Title: LOC100813222 (Deubiquitinating enzyme MINDY-3) in Glycine max [K7LKW9]

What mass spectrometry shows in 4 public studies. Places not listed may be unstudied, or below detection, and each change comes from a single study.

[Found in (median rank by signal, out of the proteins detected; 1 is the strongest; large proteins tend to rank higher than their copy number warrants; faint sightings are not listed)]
seed	#1300 of 3500 (1 study)
alternative protein food	#2200 of 4300 (1 study)
leaf	#2900 of 7200 (1 study)
root	#2700 of 5500 (1 study)